# phoP, Alkaline phosphatase synthesis transcriptional regulatory protein PhoP, Bacillus subtilis

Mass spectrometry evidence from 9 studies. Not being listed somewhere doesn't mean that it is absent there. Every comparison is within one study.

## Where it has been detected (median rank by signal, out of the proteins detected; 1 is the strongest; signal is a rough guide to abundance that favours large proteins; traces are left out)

spores and germinating cells — rank 570 of 1500 (1 study)
pellicle biofilm — rank 820 of 2500 (1 study)
cultured cells — rank 780 of 1700 (5 studies, 460 to 950)
spores — rank 760 of 1500 (2 studies, 660 to 860)

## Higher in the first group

Bacillus subtilis 168 cells grown in LB | transition phase vs late exponential phase, wild type | 3.3-fold (n=4)
Bacillus subtilis 168 cells grown in LB | transition phase vs late exponential phase, ymcA deletion | 2.7-fold (n=4)
Bacillus subtilis 168 cells grown in LB | transition phase vs late exponential phase, (p)ppGpp0 mutant | 2.5-fold (n=4)
Bacillus subtilis 168 cells grown in LB | transition phase vs late exponential phase, (p)ppGpp0 ymcA double mutant | 1.5-fold (n=4)